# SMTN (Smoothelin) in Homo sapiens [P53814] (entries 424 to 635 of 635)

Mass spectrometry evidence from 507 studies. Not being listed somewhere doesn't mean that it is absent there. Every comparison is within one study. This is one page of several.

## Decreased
- 6 Gy irradiation (48 h) vs untreated, in PBRM1 knockout cells — human 1BR3-hTERT immortalized fibroblasts — 3.4× (n=2)
- PeS-9 (4 µM, 48 h) vs DMSO vehicle — human 22Rv1 prostate cancer cells — 1.9× (n=3)
- gemcitabine plus JNK-IN-8 vs gemcitabine alone — human A375 melanoma cells — 4.2× (n=3)
- vemurafenib (24 h) vs untreated — human A375 melanoma cells — quantified only in untreated (n=3)
- riboflavin-deficient vs 1 µM riboflavin medium, 144 h — human A375 melanoma cells — 1.8× (n=5)
- gefitinib (24 h) vs untreated, both with control siRNA — human A431 epidermoid carcinoma cells — 1.4× (n=3)
- gefitinib (48 h) vs untreated, both with control siRNA — human A431 epidermoid carcinoma cells — 1.6× (n=3)
- gefitinib (48 h) vs untreated, both with BCL6 siRNA — human A431 epidermoid carcinoma cells — 1.6× (n=3)
- influenza A virus infection (18 h) vs mock — human A549 cells — 1.6× (n=3)
- IFN-beta deltaS13 10x vs mock — human A549 lung epithelial cells carrying an ISG15-promoter Renilla reporter (AIR cells) — 2× (n=3)
- adrenocortical tumour vs normal adrenal tissue — adrenal gland tissue from children — 3× (n=32)
- colon tumour vs non-tumour mucosa — extracellular vesicles isolated from the interstitium of human colon tissue — 3.2× (n=10)
- 1% O2 vs 20% O2 for 7 days — primary human coronary artery endothelial cells cultured for 7 days — quantified only in 20% O2 (n=5)
- cortical organoids (IDMA medium) vs undifferentiated iPSCs — 10-week cortical organoids differentiated from human induced pluripotent stem cells vs human induced pluripotent stem cells (UCLiOO017-A-1 line) — quantified only in iPSC (n=3)
- Torin vs DMSO — cultured human cells (FamC set) — 2× (n=4)
- Torin vs DMSO — cultured human cells (FamB set) — 1.8× (n=4)
- FBL knockdown vs scrambled control, 96 h — cultured human cells — 2× (n=3)
- conversion into adipocyte-like cells vs non-converted fibroblasts — normal human dermal fibroblasts cultured in vitro — quantified only in Fibroblasts (n=6)
- rosiglitazone vs solvent control — adipocytes differentiated in culture from stromal vascular fraction cells of human subcutaneous adipose tissue — 1.8× (n=7)
- GC7 vs untreated — human DU145 prostate cancer cells — 2× (n=3)
- 5 µM FRB44 vs untreated — patient-derived GNS166 glioma stem cells cultured as adherent neural stem cell cultures — 1.5× (n=4)
- Barth syndrome vs non-failing donors — left ventricular heart tissue of humans — 2.1× (n=13)
- cysteine-free medium vs complete medium (24 h) — human HEK293T cells — 1.9× (n=4)
- Torin2 (24 h) vs DMSO — human HMC3 microglial cells — 1.7× (n=3)
- CD44 siRNA knockdown vs control — human Hs578T breast cancer cells — 1.5× (n=3)
- miR-940 overexpression vs control pre-miR transfection — human HT-1080 fibrosarcoma cells — quantified only in control miR (n=4)
- RSL3 vs vehicle (DMSO) — human HT-1080 fibrosarcoma cells — 1.6× (n=3)
- PHD2 and GSTP1 double knockout vs control — human HT29 colorectal cancer cells — 1.5× (n=3)
- hypoxia (24 h) vs normoxia, both vehicle control — human HUVEC-CS endothelial cells cultured in SILAC medium — 2.7× (n=3)
- replicative senescent vs proliferative — NP-40-insoluble fraction of human IMR90 lung fibroblasts — 1.6× (n=4)
- replicative senescent vs proliferative, both ATP-supplemented — NP-40-insoluble fraction of human IMR90 lung fibroblasts — 1.6× (n=4)
- Inflachromene (5 days) vs untreated — proliferative early-passage human IMR90 lung fibroblasts — 1.6× (n=3)
- DMAG-17 (3 days) vs untreated — proliferative early-passage human IMR90 lung fibroblasts — 1.7× (n=3)
- serum starvation (0.01% FBS, 1 day) vs complete medium — proliferative early-passage human IMR90 lung fibroblasts — 4× (n=3)
- Ngn2-induced neurons (18 days) vs hiPSCs — human hiPSC-derived Ngn2-induced neurons vs human hiPSCs — 39× (n=2)
- day 4 vs day 0 of neuronal differentiation — H9 human embryonic stem cells differentiating into induced neurons by NGN2 induction — 2.4× (n=2)
- day 6 vs day 0 of neuronal differentiation — H9 human embryonic stem cells differentiating into induced neurons by NGN2 induction — 2.4× (n=2)
- day 8 vs day 0 of neuronal differentiation — H9 human embryonic stem cells differentiating into induced neurons by NGN2 induction — 2.9× (n=2)
- day 10 vs day 0 of neuronal differentiation — H9 human embryonic stem cells differentiating into induced neurons by NGN2 induction — 3.3× (n=2)
- day 12 vs day 0 of neuronal differentiation — H9 human embryonic stem cells differentiating into induced neurons by NGN2 induction — 4× (n=2)
- iPSC 201B7 vs parental dermal fibroblasts — human induced pluripotent stem cells 201B7 vs human dermal fibroblasts HDF1388 in culture — 4.1× (n=3)
- aneurysm tissue without thrombus vs control aorta — infrarenal abdominal aorta tissue from human adults — 25× (n=5)
- day 3 of neuronal differentiation vs undifferentiated iPSCs — human KOLF2.1J iPSCs differentiated into neurons in culture — 3.1× (n=5)
- day 7 of neuronal differentiation vs undifferentiated iPSCs — human KOLF2.1J iPSCs differentiated into neurons in culture — quantified only in day 0 (n=5)
- day 10 of neuronal differentiation vs undifferentiated iPSCs — human KOLF2.1J iPSCs differentiated into neurons in culture — quantified only in day 0 (n=5)
- day 14 of neuronal differentiation vs undifferentiated iPSCs — human KOLF2.1J iPSCs differentiated into neurons in culture — quantified only in day 0 (n=5); this study has 2 more such comparisons
- basal-out suspension culture vs Matrigel culture, both in differentiation medium for 6 days — human jejunal enteroids derived from adult stem cells — 6.9× (n=4)
- apical-out suspension culture vs Matrigel culture, both in differentiation medium for 6 days — human jejunal enteroids derived from adult stem cells — quantified only in Matrigel enteroids (n=4)
- pitavastatin (24 h) vs DMSO, in BRAF-inhibitor resistant cells — human K029A melanoma cells — 1.9× (n=3)
- pitavastatin (24 h) vs DMSO, in LacZ-expressing cells — chronically BRAF-inhibitor adapted human K029A melanoma cells — 1.4× (n=3)
- heat shock (0 h recovery) vs mock shock — NP-40-soluble proteins of human K562 cells — 1.5× (n=3)
- heat shock (1 h recovery) vs mock shock — NP-40-soluble proteins of human K562 cells — 1.4× (n=3)
- heat shock (2 h recovery) vs mock shock — NP-40-soluble proteins of human K562 cells — 1.3× (n=3)
- differentiation day 1 (24 h) vs proliferating myoblasts (day -1) — immortalized human KM155C25 skeletal muscle satellite cells — 2.9× (n=3)
- differentiation day 2 (48 h) vs proliferating myoblasts (day -1) — immortalized human KM155C25 skeletal muscle satellite cells — 2.2× (n=3)
- differentiation day 3 (72 h) vs proliferating myoblasts (day -1) — immortalized human KM155C25 skeletal muscle satellite cells — 1.4× (n=3)
- differentiation day 4 (96 h) vs proliferating myoblasts (day -1) — immortalized human KM155C25 skeletal muscle satellite cells — 1.4× (n=3)
- liver metastasis vs normal adjacent colon mucosa — liver tissue of patients with metastatic colorectal cancer vs colon tissue of patients with metastatic colorectal cancer — 5.4× (n=4)
- 10 nM R1881 vs ethanol vehicle — human LNCaP cells grown in charcoal-stripped serum medium — 1.8× (n=3)
- compound T (48 h) vs DMSO — human LNCaP cells — 1.9× (n=3)
- A-83-01 vs no inhibitor, both with TGFb — human LX2 hepatic stellate cells — 1.5× (n=3)
- STARD7 shRNA knockdown vs control shRNA — human MCF7 breast cancer cells — 1.9× (n=3)
- CD44 siRNA knockdown vs control — human MDA-MB-231 breast cancer cells — 1.6× (n=3)
- palbociclib (7 days) vs DMSO, in serum-containing medium — human MDA-MB-231 breast cancer cells — 2.2× (n=2)
- palbociclib (7 days) vs DMSO, serum-free medium for the last 24 h — human MDA-MB-231 breast cancer cells — 2.1× (n=3)
- FBL siRNA vs control siRNA (72 h) — human MDA-MB-231 breast cancer cells — 1.5× (n=5)
- radioresistant vs parental (radiosensitive) — human MDA-MB-231 triple-negative breast cancer cells — 1.8× (n=3)
- day 2 vs day 0 of adipogenic induction, no inhibitor — human mesenchymal stem cells during induced adipogenic differentiation — 3.4× (n=3)
- palbociclib (24 h) vs DMSO — human MM.1S multiple myeloma cells — 1.9× (n=2)
- YKL-06-102 (24 h) vs DMSO — human MM.1S multiple myeloma cells — 1.7× (n=2)
- ALKAL2 with lorlatinib vs ALKAL2 alone, 24 h — human NB1 neuroblastoma cells — 1.5× (n=2)
- IFN-γ (24 h) vs no IFN-γ, both with negative control siRNA — human NCI-H1944 lung adenocarcinoma cells — 1.8× (n=3)
- IFN-γ (48 h) vs no IFN-γ, both with negative control siRNA — human NCI-H1944 lung adenocarcinoma cells — 1.9× (n=3)
- IFN-γ (24 h) vs no IFN-γ, both with PTP4A1 siRNA — human NCI-H1944 lung adenocarcinoma cells — 1.9× (n=3)
- IFN-γ (48 h) vs no IFN-γ, both with PTP4A1 siRNA — human NCI-H1944 lung adenocarcinoma cells — 2.1× (n=3)
- doxycycline-induced CDS2 knockout vs DMSO vehicle — human OMM2.5 uveal melanoma cells expressing Cas9 with a doxycycline-inducible CDS2 sgRNA — 2.4× (n=3)
- RMC-7977 (24 h) vs DMSO — human PANC-1 pancreatic cancer cells — 2.2× (n=3)
- RMC-7977 (168 h) vs DMSO — human PANC-1 pancreatic cancer cells — 2.2× (n=3)
- sotorasib (3 days) vs DMSO — human pancreatic ductal adenocarcinoma cells — 1.8× (n=3)
- compound T (48 h) vs DMSO — human PC3 cells — 2.7× (n=3)
- β-boswellic acid (50 µM, 48 h) vs untreated — human PC-3 prostate cancer cells — 2.4× (n=3)
- prostate cancer (all five grades pooled) vs benign prostatic hyperplasia — prostate tissue from men after radical prostatectomy — 2× (n=5)
- miR-497-5p mimic vs negative control mimic — human RKO colorectal cancer cells — 4.5× (n=3)
- differentiation for 10 days vs undifferentiated, wild type — human SH-SY5Y neuroblastoma cells — 3.7× (n=3)
- 2 days after wounding vs 1 day after wounding — full-thickness skin biopsies from leg wounds of healthy older adults — 2.1× (n=14)
- 7 days after wounding vs 1 day after wounding — full-thickness skin biopsies from leg wounds of healthy older adults — 2.6× (n=14)
- hypoxia vs normoxia, both at pH 7.4 — human SW1222 colorectal cancer cells — 2.2× (n=3)
- hypoxia vs normoxia, both at pH 6.4 — human SW1222 colorectal cancer cells — 2.3× (n=3)
- 40 nM bis-HTE-dd-cGAMP for 18 h vs untreated — human THP-1 monocytic cells — 1.6× (n=4)
- MVA infection (4 h) vs mock-infected (4 h) — PMA-differentiated human THP-1 macrophages — 2.3× (n=2)
- MVA infection (12 h) vs mock-infected (12 h) — PMA-differentiated human THP-1 macrophages — 2.8× (n=2)
- MVA infection with cytosine arabinoside (12 h) vs mock-infected (12 h) — PMA-differentiated human THP-1 macrophages — 2.8× (n=2)
- heat-inactivated MVA (12 h) vs mock-infected (12 h) — PMA-differentiated human THP-1 macrophages — 1.7× (n=2)
- 2% DMSO vs N2B27 medium without DMSO — human naive pluripotent stem cells differentiated in 2D culture toward trophectoderm — 1.7×
- TBXT-inhibiting DARPin D4 vs control DARPin E3_5, both with IGFBP3 knockout — human UM-Chor1 chordoma cells expressing Cas9 — 1.7× (n=3)

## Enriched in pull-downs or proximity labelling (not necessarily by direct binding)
- IQGAP3 promoter region 1 DNA pull-down vs control pull-down — biotinylated DNA pull-downs from nuclear extracts of human glioblastoma stem cells — quantified only in promoter region 1 (n=2)
- IQGAP3 promoter region 2 DNA pull-down vs control pull-down — biotinylated DNA pull-downs from nuclear extracts of human glioblastoma stem cells — quantified only in promoter region 2 (n=2)
- MYB ChIP vs IgG ChIP, both DMSO-treated — ChIP pull-downs of crosslinked chromatin from human Jurkat cells — 2.3× (n=4)
- AS25 monobody pull-down vs HA4 Y87A control monobody pull-down — streptavidin pull-downs with biotinylated monobodies from human K562 cell lysate — quantified only in AS25 (n=3)
- GFP-PRICKLE1 pull-down vs GFP alone — anti-GFP pull-downs from human MDA-MB-231 breast cancer cells stably expressing GFP or GFP-PRICKLE1 — quantified only in GFP-PRICKLE1 (n=2)
- STAT1-TurboID vs TurboID-GFP, both with IFN-α2 for 20 min — streptavidin pull-downs of biotinylated proteins from human MRC-5/hTERT lung fibroblasts expressing TurboID fusions — quantified only in STAT1 20 min (n=3)
- GFP-WDR34 wild type pull-down vs GFP alone — GFP-Trap pull-downs from human RPE1 WDR34 knockout cells stably expressing GFP-tagged proteins — 2.7× (n=2)
- TurboID-Δ133p53α pull-down vs TurboID alone — streptavidin pull-downs from human U2OS Flp-In T-REx cells expressing TurboID fusions, induced with tetracycline for 24 h — 2.4× (n=3)
- TurboID-Δ40p53α pull-down vs TurboID alone — streptavidin pull-downs from human U2OS Flp-In T-REx cells expressing TurboID fusions, induced with tetracycline for 24 h — 8.3× (n=3)

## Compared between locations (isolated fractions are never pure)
- primary adipocytes vs stromal vascular fraction — Homo sapiens — 7.1× higher (n=7)
- anion exchange late peak vs protein extract — guanidine-HCl extracts of thoracic aortic aneurysm tissue from patients — 5× lower (n=4)
- heparin cation exchange peak vs protein extract — guanidine-HCl extracts of thoracic aortic aneurysm tissue from patients — 2.9× higher (n=4)
- cancer-associated fibroblasts vs cancer cell lines — Homo sapiens — 5.4× higher (n=3)
- fibroblastic foci vs IPF alveoli — laser-capture microdissected formalin-fixed lung tissue from humans — 5.5× higher (n=12)
- fibroblasts vs iPSCs — Homo sapiens — 3.5× higher (n=3)
- foreskin fibroblasts vs H9 embryonic stem cells — Homo sapiens — 4.1× higher (n=3)
- foreskin fibroblasts vs HS980 embryonic stem cells — Homo sapiens — 4.5× higher (n=3)
- nuclear vs cytoplasmic fraction, mock-infected — Homo sapiens foreskin fibroblasts — 2× lower (n=3)
- hepatic stellate cells vs hepatocytes — Homo sapiens — quantified only in Stellate cells (n=3)
- HepG2 cells vs PH5CH hepatocytes — Homo sapiens — 17× lower (n=3)
- HT-29 cells vs iPSCs — Homo sapiens — 1.5× higher (n=3)
- HUVECs vs iPSCs — Homo sapiens — 15× higher (n=3)
- inner foreskin vs outer foreskin — Homo sapiens — 1.7× lower (n=26)
- blood vessels vs alveoli — laser-microdissected formalin-fixed paraffin-embedded lung sections from people with idiopathic pulmonary fibrosis — 5.8× higher (n=3)
- nucleus vs whole cell input — human neural stem cells — 2× higher (n=4)
- nucleus vs cytosol — human neural stem cells — 2.2× higher (n=4)
- PC3 vs 22RV1 cells, both vehicle controls in full medium — Homo sapiens — 2.6× higher (n=2)
- RKO cells vs iPSCs — Homo sapiens — 6.5× higher (n=3)
- tumor cell compartment vs stroma compartment, primary tumor — Homo sapiens — quantified only in Primary stroma (n=12)
- fibroblast-like synoviocytes vs mesenchymal stromal cells — Homo sapiens — 4.6× lower (n=5)

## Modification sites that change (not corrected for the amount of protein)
- S245 phosphorylation (P53814): CT45 siRNA vs control siRNA, untreated — human 59M ovarian cancer cells — 1.7× higher (n=4)
- S251 phosphorylation (P53814): CT45 siRNA vs control siRNA, untreated — human 59M ovarian cancer cells — 2× higher (n=4)
- S251 phosphorylation (P53814): CT45 siRNA vs control siRNA, carboplatin — human 59M ovarian cancer cells — 1.8× higher (n=4)
- S251 phosphorylation (P53814): monkeypox virus infection (24 h) vs mock — human foreskin fibroblast HFF-1 cells — 2.5× higher (n=5)
- S251 phosphorylation (P53814): cisplatin for 24 h vs untreated, V5 control cells — human OVCAR5 ovarian cancer cells — 2.4× higher (n=4)
- S251 phosphorylation (P53814): cisplatin for 24 h vs untreated, V5-CT45 cells — human OVCAR5 ovarian cancer cells — 3.7× higher (n=4)
- S251 phosphorylation (P53814): DYRK1B-SFB overexpression (doxycycline, 36 h) vs DYRK1B control line — human RPE1 epithelial cells — 7.6× lower (n=2)
- S277 phosphorylation (P53814): hypoxia and glucose deprivation vs normoxia and glucose-replete — human 5637 bladder cancer cells — 2.3× lower (n=3)
- S277 phosphorylation (P53814): PIM3 overexpression vs control — human liver cancer cells — 2.6× higher (n=3)
- S277 phosphorylation (P53814): cisplatin for 24 h vs untreated, V5 control cells — human OVCAR5 ovarian cancer cells — 3× higher (n=4)
- S277 phosphorylation (P53814): cisplatin for 24 h vs untreated, V5-CT45 cells — human OVCAR5 ovarian cancer cells — 4.6× higher (n=4)
- S277 phosphorylation (P53814): vvDD-IL2 vaccinia virus infection vs mock — human PANC-1 pancreatic carcinoma cells — 1.9× lower (n=4)
- S277 phosphorylation (P53814): okadaic acid vs untreated — human retinal pigment epithelial cells — 1.9× higher (n=3)
- S277 phosphorylation (P53814): DYRK1B-SFB overexpression (doxycycline, 36 h) vs DYRK1B control line — human RPE1 epithelial cells — 1.7× lower (n=2)
- S277 phosphorylation (P53814): DYRK1A(WT)-SFB overexpression vs parental — human RPE-1 retinal pigment epithelial cells — 3.4× lower (n=4)
- S277 phosphorylation (P53814): kinase-dead DYRK1A(K188R)-SFB vs wild-type DYRK1A-SFB overexpression — human RPE-1 retinal pigment epithelial cells — 4.4× higher (n=4)
- S277 phosphorylation (P53814): 4 days vs 0 min of differentiation — human pluripotent stem cells differentiating into cerebral organoids — 1.4× lower (n=4)
- S277 phosphorylation (P53814): 8 days vs 0 min of differentiation — human pluripotent stem cells differentiating into cerebral organoids — 1.8× lower (n=4)
- S277 phosphorylation (P53814): LB-100 (4 µM, 12 h) vs untreated — human SW-480 colorectal adenocarcinoma cells — 4.4× higher (n=4)
- S277 phosphorylation (P53814): MRTX1257 (72 h) vs DMSO — human SW837 colorectal cancer cells — 1.3× lower (n=4)
- S277 phosphorylation (P53814): 10 µM ALGERNON (72 h) vs untreated — human U251 glioblastoma cells — 3.1× higher (n=4)
- S301 phosphorylation (P53814): USP7 inhibitor (4 h) vs untreated — human retinal pigment epithelial cells — 3.2× higher (n=2)
- S301 phosphorylation (P53814): okadaic acid vs untreated — human retinal pigment epithelial cells — 2.2× higher (n=3)
- S301 phosphorylation (P53814): DYRK1B-SFB overexpression (doxycycline, 36 h) vs DYRK1B control line — human RPE1 epithelial cells — 1.5× higher (n=2)
- S301 phosphorylation (P53814): 2 µM rosiglitazone vs solvent control — differentiated human SGBS adipocytes at day 12 — 2.2× lower (n=4)
- S304 phosphorylation (P53814): Salmonella infection (30 min) vs uninfected — human HCT116 cells — 3× lower (n=3)
- S304 phosphorylation (P53814): Salmonella infection (2 h) vs uninfected — human HCT116 cells — 1.6× lower (n=3)
- S304 phosphorylation (P53814): Salmonella infection for 2 h vs 30 min — human HCT116 cells — 1.7× higher (n=3)
- S304 phosphorylation (P53814): PIM3 overexpression vs control — human liver cancer cells — 2.2× higher (n=3)
- S304 phosphorylation (P53814): vvDD-IL2 vaccinia virus infection vs mock — human PANC-1 pancreatic carcinoma cells — 1.5× lower (n=4)
- S304 phosphorylation (P53814): USP7 inhibitor (4 h) vs untreated — human retinal pigment epithelial cells — 1.7× higher (n=2)
- S304 phosphorylation (P53814): okadaic acid vs untreated — human retinal pigment epithelial cells — 1.5× higher (n=3)
- S304 phosphorylation (P53814): DYRK1B-SFB overexpression (doxycycline, 36 h) vs DYRK1B control line — human RPE1 epithelial cells — 1.7× lower (n=2)
- S304 phosphorylation (P53814): DYRK1A(WT)-SFB overexpression vs parental — human RPE-1 retinal pigment epithelial cells — 2× lower (n=4)
- S304 phosphorylation (P53814): kinase-dead DYRK1A(K188R)-SFB vs wild-type DYRK1A-SFB overexpression — human RPE-1 retinal pigment epithelial cells — 2.1× higher (n=4)
- S304 phosphorylation (P53814): 8 days vs 0 min of differentiation — human pluripotent stem cells differentiating into cerebral organoids — 1.4× lower (n=4)
- S304 phosphorylation (P53814): LB-100 (4 µM, 12 h) vs untreated — human SW-480 colorectal adenocarcinoma cells — 1.8× higher (n=4)
- S323 phosphorylation (P53814): okadaic acid vs untreated — human retinal pigment epithelial cells — 1.7× higher (n=3)
- S329 phosphorylation (P53814): USP7 inhibitor (4 h) vs untreated — human retinal pigment epithelial cells — 2.6× higher (n=2)
- S329 phosphorylation (P53814): okadaic acid vs untreated — human retinal pigment epithelial cells — 1.9× higher (n=3)
- S341 phosphorylation (P53814): PIM3 overexpression vs control — human liver cancer cells — 2.2× higher (n=3)
- S341 phosphorylation (P53814): okadaic acid vs untreated — human retinal pigment epithelial cells — 1.5× higher (n=3)
- S341 phosphorylation (P53814): DYRK1B-SFB overexpression (doxycycline, 36 h) vs DYRK1B control line — human RPE1 epithelial cells — 1.6× lower (n=2)
- S341 phosphorylation (P53814): LB-100 (4 µM, 12 h) vs untreated — human SW-480 colorectal adenocarcinoma cells — 5.6× higher (n=4)
- S357 phosphorylation (P53814): cisplatin for 24 h vs untreated, V5-CT45 cells — human OVCAR5 ovarian cancer cells — 2.4× higher (n=4)
- S357 phosphorylation (P53814): DYRK1A(WT)-SFB overexpression vs parental — human RPE-1 retinal pigment epithelial cells — 1.8× lower (n=4)
- S357 phosphorylation (P53814): kinase-dead DYRK1A(K188R)-SFB vs wild-type DYRK1A-SFB overexpression — human RPE-1 retinal pigment epithelial cells — 2.2× higher (n=4)
- S357 phosphorylation (P53814): LB-100 (4 µM, 12 h) vs untreated — human SW-480 colorectal adenocarcinoma cells — 5.3× higher (n=4)
- S514 phosphorylation (P53814): 30 min anti-IgM stimulation vs unstimulated, both with DMSO solvent — human BL-2 Burkitt lymphoma cells — 1.5× lower (n=2)
- S514 phosphorylation (P53814): PIM3 overexpression vs control — human liver cancer cells — 2.3× higher (n=3)
- S514 phosphorylation (P53814): USP7 inhibitor (2 h) vs untreated — human retinal pigment epithelial cells — 1.5× higher (n=3)
- S514 phosphorylation (P53814): USP7 inhibitor (4 h) vs untreated — human retinal pigment epithelial cells — 1.8× higher (n=2)
- S514 phosphorylation (P53814): okadaic acid vs untreated — human retinal pigment epithelial cells — 1.4× higher (n=3)
- S514 phosphorylation (P53814): DYRK1B-SFB overexpression (doxycycline, 36 h) vs DYRK1B control line — human RPE1 epithelial cells — 2.2× lower (n=2)
- S514 phosphorylation (P53814): LB-100 (4 µM, 12 h) vs untreated — human SW-480 colorectal adenocarcinoma cells — quantified only in LB-100 (n=4)
- S729 phosphorylation (P53814): Salmonella infection (30 min) vs uninfected — human HCT116 cells — 2.3× lower (n=3)
- S729 phosphorylation (P53814): Salmonella infection (2 h) vs uninfected — human HCT116 cells — 1.8× lower (n=3)
- S729 phosphorylation (P53814): advanced heart failure vs non-failing control — left ventricle myocardium of adult humans — 2× lower (n=8)
- S729 phosphorylation (P53814): vvDD-IL2 vaccinia virus infection vs mock — human PANC-1 pancreatic carcinoma cells — 2× lower (n=4)
- S729 phosphorylation (P53814): USP7 inhibitor (2 h) vs untreated — human retinal pigment epithelial cells — 1.6× higher (n=3)
- S729 phosphorylation (P53814): USP7 inhibitor (4 h) vs untreated — human retinal pigment epithelial cells — 2.1× higher (n=2)
- S729 phosphorylation (P53814): okadaic acid vs untreated — human retinal pigment epithelial cells — 1.4× higher (n=3)
- S729 phosphorylation (P53814): DYRK1B-SFB overexpression (doxycycline, 36 h) vs DYRK1B control line — human RPE1 epithelial cells — 1.5× lower (n=2)
- S729 phosphorylation (P53814): LB-100 (4 µM, 12 h) vs untreated — human SW-480 colorectal adenocarcinoma cells — 5.2× higher (n=4)
- S729 phosphorylation (P53814): ionizing irradiation vs untreated, urea lysis — human U2OS osteosarcoma cells — 2.6× lower (n=3)
- S761 phosphorylation (P53814): CRP-XL (10 µg/ml, 5 min) vs resting — washed blood platelets from healthy adult volunteers — 1.6× higher (n=5)
- S779 phosphorylation (P53814): MRTX1257 (24 h) vs DMSO — human MIA PaCa-2 pancreatic cancer cells — 1.7× lower (n=4)
- S779 phosphorylation (P53814): USP7 inhibitor (2 h) vs untreated — human retinal pigment epithelial cells — 1.8× higher (n=3)
- S779 phosphorylation (P53814): USP7 inhibitor (4 h) vs untreated — human retinal pigment epithelial cells — 2.6× higher (n=2)
- S779 phosphorylation (P53814): okadaic acid vs untreated — human retinal pigment epithelial cells — 1.5× higher (n=3)
- S779 phosphorylation (P53814): DYRK1B-SFB overexpression (doxycycline, 36 h) vs DYRK1B control line — human RPE1 epithelial cells — 4.2× lower (n=2)
- S779 phosphorylation (P53814): DYRK1A(WT)-SFB overexpression vs parental — human RPE-1 retinal pigment epithelial cells — 2.5× lower (n=4)
- S779 phosphorylation (P53814): kinase-dead DYRK1A(K188R)-SFB vs wild-type DYRK1A-SFB overexpression — human RPE-1 retinal pigment epithelial cells — 2.4× higher (n=4)
- S779 phosphorylation (P53814): MRTX1257 (72 h) vs DMSO — human SW837 colorectal cancer cells — 1.8× lower (n=4)
- S792 phosphorylation (P53814): 10% serum (10 min) vs untreated — human BT-474 cells — 2.1× lower (n=4)
- S792 phosphorylation (P53814): cisplatin for 24 h vs untreated, V5-CT45 cells — human OVCAR5 ovarian cancer cells — 2.9× lower (n=4)
- S792 phosphorylation (P53814): USP7 inhibitor (2 h) vs untreated — human retinal pigment epithelial cells — 2.1× higher (n=3)
- S792 phosphorylation (P53814): USP7 inhibitor (4 h) vs untreated — human retinal pigment epithelial cells — 2.8× higher (n=2)
- S792 phosphorylation (P53814): LB-100 (4 µM, 12 h) vs untreated — human SW-480 colorectal adenocarcinoma cells — 1.8× higher (n=4)
- S792 and/or S800 phosphorylation (P53814): differentiated adipocytes (solvent) vs preadipocytes — differentiated human SGBS adipocytes at day 12 vs human SGBS preadipocytes — 2.1× lower (n=4)
- S800 phosphorylation (P53814): kinase-dead DYRK1A(K188R)-SFB vs wild-type DYRK1A-SFB overexpression — human RPE-1 retinal pigment epithelial cells — 1.4× higher (n=4)
- T253 phosphorylation (P53814): 10% serum (10 min) vs untreated — human cardiac myocytes (HCM) in culture — 2.1× higher (n=4)
- T351 phosphorylation (P53814): okadaic acid vs untreated — human retinal pigment epithelial cells — 1.5× higher (n=3)
- T360 phosphorylation (P53814): cisplatin for 24 h vs untreated, V5-CT45 cells — human OVCAR5 ovarian cancer cells — 2.4× higher (n=4)
- T360 phosphorylation (P53814): DYRK1A(WT)-SFB overexpression vs parental — human RPE-1 retinal pigment epithelial cells — 1.6× lower (n=4)
- T360 phosphorylation (P53814): kinase-dead DYRK1A(K188R)-SFB vs wild-type DYRK1A-SFB overexpression — human RPE-1 retinal pigment epithelial cells — 1.9× higher (n=4)
- T791 phosphorylation (P53814): CRP-XL (10 µg/ml, 5 min) vs resting — washed blood platelets from healthy adult volunteers — 4.4× higher (n=5)